Title: Arabidopsis thaliana Succinate dehydrogenase assembly factor 2, mitochondrial (SDHAF2)

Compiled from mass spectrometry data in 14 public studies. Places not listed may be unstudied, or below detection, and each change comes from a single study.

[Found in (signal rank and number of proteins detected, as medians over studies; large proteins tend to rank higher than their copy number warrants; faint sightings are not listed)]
- root: no. 2100 of 7100 (4 studies, 1100 to 4200)
- seedling: no. 2100 of 5600 (4 studies, 2000 to 4400)
- mature pollen: no. 2300 of 3700 (1 study)
- whole plant: no. 4300 of 7700 (2 studies, 2200 to 6400)

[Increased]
- 12 h white light vs 0 h (etiolated) — whole seedlings of Arabidopsis thaliana Col-0 grown 3 days in the dark — 1.5x (n=3)
- lon1-1 mutant vs wild type Col-0 — 8-day-old dark-grown seedlings of Arabidopsis thaliana — 8.8x (n=3)
- light-grown vs dark-grown — Arabidopsis thaliana cell suspension cultures — 3.2x (n=4)
- nitrogen starvation vs control with nitrogen, in atg5 knockout — Arabidopsis thaliana plants — 2x (n=4)
- nitrogen starvation vs control with nitrogen, in atg7 knockout — Arabidopsis thaliana plants — 2.9x (n=4)
- nitrogen starvation vs control with nitrogen, in atg8 nine-gene mutant — Arabidopsis thaliana plants — 2x (n=4)

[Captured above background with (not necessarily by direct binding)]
- MTF BirA mitochondrial pull-down vs wild-type control pull-down — streptavidin pull-downs of mitochondria from Arabidopsis thaliana root cell cultures — 3.7x (n=3)
- mRACE pull-down of MTF-labelled mitochondria vs wild-type negative control, root cultures — mRACE affinity purifications from Arabidopsis thaliana root cultures — 3.7x (n=3)
- mRACE pull-down of MTF-labelled mitochondria vs wild-type negative control, seedlings — mRACE affinity purifications from seedlings of Arabidopsis thaliana — 3.1x (n=4)